**Homo sapiens THNSL1, Threonine synthase-like 1 (entries 1 to 241 of 482)**

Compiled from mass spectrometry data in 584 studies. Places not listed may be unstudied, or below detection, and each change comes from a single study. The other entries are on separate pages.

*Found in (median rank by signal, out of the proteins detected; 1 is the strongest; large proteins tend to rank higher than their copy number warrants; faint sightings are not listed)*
- kidney tubulointerstitium; #900 of 6800 (1 study)
- honeycomb cyst airway; #690 of 3500 (1 study)
- 451Lu cells; #840 of 4000 (1 study)
- D283 Med cells; #1400 of 9600 (1 study)
- RKO cells; #1100 of 5900 (7 studies, 730 to 2000)
- choroid plexus organoids; #1200 of 6300 (1 study)
- primary hepatocytes; #1100 of 4900 (3 studies, 1000 to 1200)
- NCI-H929 cells; #1500 of 8500 (1 study)
- kidney tubules; #1100 of 5000 (1 study)
- GSC456 glioblastoma stem cells; #1400 of 7000 (1 study)
- hepatocytes; #1000 of 3500 (7 studies, 810 to 1400)
- LS180 cells; #1800 of 11000 (1 study)
- liver; #1200 of 4800 (18 studies, middle half 1100 to 1500)
- PEO1 cells; #1400 of 6300 (1 study)
- liver spheroids; #1400 of 5900 (1 study)
- prefrontal cortex; #1700 of 8500 (1 study)
- prostate tumor orthograft (Homo sapiens with Mus musculus); #1000 of 3000 (1 study)
- sperm; #1300 of 4500 (6 studies, 200 to 2200)
- HepaRG cells; #940 of 2300 (2 studies, 380 to 1500)
- retinal pigment epithelium; #1600 of 7100 (1 study)
- LS174T cells; #1600 of 6000 (1 study)
- GP2d cells; #1600 of 6200 (1 study)
- NCI-H660 cells; #2000 of 9500 (1 study)
- hepatocyte spheroids; #1200 of 3200 (3 studies, 1100 to 1400)
- LNCaP cells; #1500 of 5000 (8 studies, middle half 1300 to 1800)
- proximal tubular epithelial cells; #1700 of 6400 (1 study)
- kidney cortex; #1500 of 4600 (2 studies, 1500 to 1600)
- 2-cell embryo; #1800 of 6100 (1 study)
- TT cells; #2000 of 8100 (1 study)
- heart left ventricle; #1900 of 6800 (2 studies, 1700 to 2100)
- mammary xenograft tumor (Homo sapiens with Mus musculus); #2100 of 8100 (1 study)
- differentiated neurons; #1400 of 3200 (1 study)
- germinal vesicle oocytes; #1900 of 6000 (1 study)
- naive T cells; #1800 of 5400 (1 study)
- iPSC-derived retinal pigment epithelium; #2100 of 7600 (1 study)
- imBMEP-A cells; #1500 of 3500 (1 study)
- medulloblastoma; #2200 of 7700 (2 studies, 1800 to 2500)
- temporal cortex; #1700 of 4800 (2 studies, 1400 to 2100)
- KYSE-270 cells; #2300 of 8300 (1 study)
- occipital artery; #1600 of 4200 (1 study)
- white matter; #1800 of 5200 (2 studies, 1400 to 2300)
- testis; #2000 of 5700 (1 study)
- premotor cortex; #1600 of 3700 (1 study)
- craniopharyngioma; #1600 of 3600 (1 study)
- oocytes; #1100 of 1900 (1 study)
- endometrium; #1600 of 4000 (1 study)
- KMS-34 cells; #1800 of 4700 (1 study)
- iPSC-derived neural cells; #2400 of 8300 (1 study)
- MEL202 R625G-DEG cells; #2400 of 7900 (1 study)
- QH cells; #1600 of 3500 (1 study)
- LGG275 astrocytoma cells; #1900 of 5300 (1 study)
- LNCaP AI cells; #2200 of 6700 (1 study)
- skin tumor; #2200 of 6500 (1 study)
- patient-derived tumoroids; #2200 of 6600 (1 study)
- articular chondrocytes; #2300 of 7200 (1 study)
- MCF-7 cells; #2200 of 6400 (19 studies, middle half 1800 to 2800)
- KM12C cells; #2300 of 6800 (1 study)
- Merkel cell carcinoma xenograft tumor (Homo sapiens with Mus musculus); #2900 of 11000 (1 study)
- pancreatic islets; #2100 of 5800 (2 studies, 2000 to 2200)
- prostate cancer cells; #2100 of 5500 (2 studies, 880 to 3300)
- KURAMOCHI cells; #2000 of 5100 (1 study)
- cerebral cortex; #2100 of 5500 (4 studies, 1500 to 2800)
- cortical organoids; #2100 of 5400 (2 studies, 1700 to 2500)
- ovarian tumor; #2400 of 7300 (3 studies, 2200 to 3500)
- OV231 cells; #2400 of 7200 (1 study)
- brain organoids (Homo sapiens with Oropouche virus); #2100 of 5200 (1 study)
- medulloblastoma tumor; #2600 of 8300 (1 study)
- RPMI-8226 cells; #2300 of 6200 (2 studies, 1800 to 2700)
- CD34+ hematopoietic stem/progenitor cells; #2400 of 7000 (1 study)
- SK-N-BE(2) cells (Homo sapiens with Human alphaherpesvirus 3); #2200 of 5600 (1 study)
- right atrium; #2100 of 5200 (2 studies, 2000 to 2100)
- left ventricle; #2100 of 5000 (5 studies, 1800 to 4100)
- Mast97 cells; #2700 of 8700 (1 study)
- metastatic pancreatic ductal adenocarcinoma tumor; #2400 of 7000 (1 study)
- JJN-3 cells; #2700 of 8400 (1 study)
- Kasumi-1 cells; #2000 of 4500 (3 studies, 1900 to 2900)
- SK-BR-3 cells; #2200 of 5600 (1 study)
- DLD-1 cells; #2400 of 6600 (5 studies, 2000 to 3400)
- melanoma; #2500 of 7400 (2 studies, 53 to 5000)
- TEX cells; #2400 of 6800 (1 study)
- Huh7 cells (Homo sapiens with MERS coronavirus); #2400 of 6900 (1 study)
- HEL92.1.7 cells; #2300 of 5800 (1 study)
- breast tumor; #2000 of 4600 (3 studies, 1400 to 3300)
- KCNR cells; #2800 of 8700 (1 study)
- cardiac organoids; #2400 of 6600 (1 study)
- anterior lens capsule; #2200 of 5500 (1 study)
- NB1 cells; #2700 of 8300 (2 studies, 2300 to 3200)
- granulosa cells; #1900 of 4000 (2 studies, 1500 to 2300)
- right atrial appendage; #1900 of 3900 (1 study)
- pancreatic cancer cells; #2400 of 6300 (3 studies, 2100 to 2400)
- MDA-MB-231-LM2 cells; #2300 of 5600 (1 study)
- prostate cancer organoids; #2600 of 7100 (1 study)
- left atrium; #2200 of 5300 (1 study)
- kidney; #1800 of 3600 (6 studies, 1200 to 2500)
- OVCAR-3 cells; #2900 of 8700 (2 studies, 1600 to 4100)
- MCF10A cells; #2600 of 7200 (5 studies, 2100 to 4000)
- Huh7 cells (Homo sapiens with Severe acute respiratory syndrome coronavirus 2); #2700 of 7600 (1 study)
- SEM cells; #2800 of 8100 (1 study)
- OVSAHO cells; #2200 of 5000 (1 study)
- Flp-In T-REx 293 cells; #2800 of 8300 (1 study)
- memory T cells; #2300 of 5500 (1 study)
- chronic lymphocytic leukemia cells; #1800 of 3400 (2 studies, 1600 to 2000)
- OPM-2 cells; #2800 of 8100 (1 study)
- RH36 cells; #2100 of 4300 (1 study)
- mobilized peripheral blood CD34+ cells; #2900 of 8300 (1 study)
- MCF7-TR cells; #1800 of 3100 (1 study)
- CA1 region of hippocampus; #2300 of 5300 (1 study)
- SK-MEL-28 cells; #3300 of 11000 (1 study)
- MAST109 cells; #3000 of 8700 (1 study)
- VCaP cells; #2600 of 6300 (2 studies, 1500 to 3600)
- differentiated neural progenitor cells; #2500 of 5900 (1 study)
- iPSC-derived macrophages; #3100 of 9100 (1 study)
- soleus muscle; #2200 of 4700 (2 studies, 1900 to 2600)
- HCT-15 cells; #2400 of 5400 (1 study)
- SK-N-BE(2) cells; #2700 of 6600 (2 studies, 2000 to 3300)
- CD4+CCR6+ T cells; #2300 of 5000 (1 study)
- MCF7 and T47D cells; #2900 of 7400 (1 study)
- BE(2)-C cells; #2900 of 7400 (1 study)
- A549-ACE2 cells; #2700 of 6300 (1 study)
- Huh7 cells (Homo sapiens with SARS coronavirus); #2700 of 6500 (1 study)
- LS1034 cells; #3000 of 7900 (1 study)
- perirhinal cortex; #2400 of 4900 (1 study)
- KM12L4a cells; #2500 of 5600 (1 study)
- sensorimotor cortex; #1900 of 3200 (1 study)
- thyroid gland; #2200 of 4100 (2 studies, 1900 to 2500)
- myocardium; #2600 of 6000 (1 study)
- cerebellum; #2000 of 3500 (2 studies, 1800 to 2300)
- skeletal muscle; #2300 of 4400 (2 studies, 2000 to 2600)
- middle temporal gyrus; #2000 of 3200 (1 study)
- HEL cells; #2500 of 5500 (1 study)
- mammary epithelial and breast cancer cell lines; #2300 of 4300 (1 study)
- cultured cancer cells; #3200 of 8300 (1 study)
- iPSC-derived astrocytes; #2900 of 6800 (4 studies, 1400 to 4300)
- KM12SM cells; #2800 of 6700 (1 study)
- U-87 MG cells; #3100 of 7900 (2 studies, 2600 to 3600)
- brainstem; #2200 of 4000 (1 study)
- embryoid bodies; #3000 of 7200 (1 study)
- 1321N1 cells; #3700 of 11000 (1 study)
- SU.86.86 cells; #3100 of 7900 (1 study)
- MDA-MB-468 cells; #3200 of 8200 (2 studies, 2800 to 3600)
- C3A cells; #2100 of 3400 (1 study)
- NALM-6 cells; #3200 of 8100 (1 study)
- AMO-1 cells; #2600 of 5300 (1 study)
- brain; #2500 of 5100 (3 studies, 2400 to 3800)
- A549 cells (Homo sapiens with Influenza A virus); #3300 of 8800 (2 studies, 2900 to 3800)
- EBC-1 cells; #3000 of 7100 (1 study)
- dentate gyrus; #2500 of 4900 (1 study)
- Caco-2 cells; #2800 of 6000 (4 studies, 1200 to 3700)
- WaGa cells (Homo sapiens with Merkel cell polyomavirus); #2300 of 4200 (1 study)
- AsPC-1 cells; #2600 of 5300 (2 studies)
- substantia nigra; #2600 of 5000 (2 studies, 2100 to 3000)
- colorectal cancer organoids; #2900 of 6300 (2 studies, 2800 to 3000)
- HT-1080 cells; #3400 of 8500 (2 studies, 2900 to 3800)
- induced hepatocytes; #2800 of 5900 (1 study)
- pancreatic neuroendocrine neoplasm; #3100 of 7000 (1 study)
- MIA PaCa-2 cells; #2900 of 6100 (7 studies, 2400 to 3700)
- BT-474 cells; #2900 of 6100 (3 studies, 1500 to 3600)
- Ewing sarcoma xenograft tumors (Homo sapiens with Mus musculus); #2800 of 5600 (1 study)
- T-ALL cells; #3200 of 7500 (1 study)
- temporal artery; #2400 of 4200 (1 study)
- neural stem cells; #3400 of 8400 (2 studies, 2300 to 4500)
- exocrine pancreas; #2800 of 5800 (2 studies, 2500 to 3100)
- entorhinal cortex; #2600 of 4800 (1 study)
- Huh7 cells; #3300 of 7600 (7 studies, 2600 to 4700)
- AML cells; #2900 of 5800 (4 studies, 2100 to 3300)
- HT-29 cells; #3400 of 8300 (4 studies, 2600 to 3800)
- SW620 cells; #3100 of 6800 (3 studies, 2600 to 3400)
- hippocampal graft (Homo sapiens with Mus musculus); #3300 of 7600 (1 study)
- bone marrow plasma cells; #2700 of 4900 (2 studies, 1900 to 3400)
- iPSC-derived cortical neurons; #2800 of 5500 (2 studies, 1800 to 3800)
- astrocytes (Homo sapiens with Human immunodeficiency virus 1 with Severe acute respiratory syndrome coronavirus 2); #2800 of 5600 (1 study)
- HCCLM3 cells; #2900 of 5800 (1 study)
- 22Rv1 cells; #2900 of 5600 (6 studies, 2100 to 3600)
- H441 cells; #3400 of 7700 (2 studies, 2900 to 3900)
- adrenal gland; #3200 of 6900 (2 studies, 3000 to 3400)
- frontal cortex; #2400 of 3900 (2 studies, 2300 to 2500)
- T47D cells; #3000 of 6200 (2 studies, 2200 to 3900)
- endothelial colony forming cells; #3500 of 8300 (1 study)
- EA.hy926 cells; #3400 of 7900 (2 studies, 2700 to 4200)
- RS4;11 cells; #3000 of 5800 (1 study)
- leukemic stem/progenitor cells; #3400 of 7800 (1 study)
- MUTZ-3 cells; #2500 of 4200 (1 study)
- KM12 cells; #3200 of 6700 (1 study)
- diffuse intrinsic pontine glioma cells; #2400 of 3800 (1 study)
- A549-ACE2 cells (Homo sapiens with Severe acute respiratory syndrome coronavirus 2); #3000 of 5500 (2 studies, 2700 to 3200)
- SNU-C5 cells (Homo sapiens with Escherichia coli); #3800 of 9100 (1 study)
- hippocampus; #2600 of 4200 (3 studies, 1500 to 2900)
- SK-MEL-239 cells; #2700 of 4700 (1 study)
- lung tumor; #3100 of 5900 (2 studies, 2900 to 3200)
- 293T cells; #3500 of 7600 (1 study)
- interventricular septum; #3000 of 5400 (1 study)
- SW1463 cells; #3700 of 8600 (1 study)
- HEK293T cells (Homo sapiens with Severe acute respiratory syndrome coronavirus 2); #2900 of 5200 (1 study)
- 293T cells (Homo sapiens with Severe acute respiratory syndrome coronavirus 2); #3500 of 7600 (1 study)
- SNU-C5 cells; #3600 of 8000 (1 study)
- astrocytes (Homo sapiens with Severe acute respiratory syndrome coronavirus 2); #3000 of 5600 (1 study)
- astrocytes; #3000 of 5600 (1 study)
- gastric cancer cell lines; #3500 of 7500 (1 study)
- QBI-293 cells; #3400 of 7000 (1 study)
- lung adenocarcinoma cells; #3400 of 7100 (2 studies, 2300 to 4600)
- VL-17A cells; #3200 of 6100 (1 study)
- colon organoids; #3000 of 5400 (2 studies, 1900 to 4100)
- iPSC-derived neuronal cells; #3600 of 7600 (1 study)
- OE33 cells; #2500 of 3700 (1 study)
- CD4+ T cells; #3600 of 7700 (1 study)
- MFM223 and MDA-MB-231 cells; #3400 of 6900 (1 study)
- MM.1S cells; #3200 of 6100 (6 studies, 2500 to 4400)
- SCaBER cells; #3000 of 5400 (1 study)
- T cells; #2600 of 4000 (1 study)
- SH-SY5Y cells; #3800 of 8400 (9 studies, middle half 3400 to 4400)
- foreskin fibroblasts; #3500 of 7200 (1 study)
- ME-1 cells; #3200 of 5800 (1 study)
- iPSC-derived neurons; #3600 of 7500 (4 studies, 3000 to 4100)
- T-REx-293 cells; #3500 of 7100 (2 studies)
- Calu-3 cells; #3600 of 7400 (2 studies, 3300 to 4000)
- A549-hACE2 cells; #3500 of 6700 (1 study)
- A549-hACE2 cells (Homo sapiens with Severe acute respiratory syndrome coronavirus 2); #3500 of 6700 (1 study)
- COR-L24 cells; #3900 of 8500 (1 study)
- Jurkat cells; #3500 of 6800 (11 studies, middle half 3100 to 4000)
- K029A cells; #3500 of 6600 (1 study)
- mesenchymal stem cells; #3600 of 7200 (2 studies)
- exocrine pancreas parenchyma; #3300 of 5900 (1 study)
- NT2-D1 cells; #3000 of 4800 (1 study)
- iPSC-derived midbrain dopaminergic neurons; #3500 of 6800 (2 studies, 2300 to 4700)
- SaOS-2 cells; #3100 of 5400 (2 studies, 2200 to 4100)
- peripheral blood leukocytes; #2700 of 4100 (1 study)
- pancreas; #3400 of 6300 (2 studies, 2600 to 4200)
- MDA-MB-231 cells; #3500 of 6500 (12 studies, middle half 2600 to 3700)
- T2 cells; #2900 of 4700 (1 study)
- induced neurons; #3800 of 7600 (3 studies, 3600 to 4400)
- HAP1 cells; #3600 of 7100 (7 studies, 2700 to 4800)
- peripheral blood mononuclear cells; #3400 of 6100 (4 studies, 1500 to 4200)
- kidney tubular epithelial cells; #4200 of 9200 (1 study)
- Calu-3 cells (Homo sapiens with Severe acute respiratory syndrome coronavirus 2); #3800 of 7400 (3 studies, 3100 to 3900)
- A549 cells; #3700 of 7300 (18 studies, middle half 3100 to 4300)
- PSN1 cells; #4200 of 8900 (1 study)
- K562 cells; #3700 of 6900 (14 studies, middle half 2500 to 4300)
- cancer cell lines; #3700 of 6900 (2 studies, 2900 to 4400)
- SUM159PT cells; #3500 of 6400 (2 studies, 3000 to 4100)
- peripheral blood leukemia cells; #3300 of 5600 (2 studies, 3200 to 3400)
- colon goblet cells; #3700 of 6800 (1 study)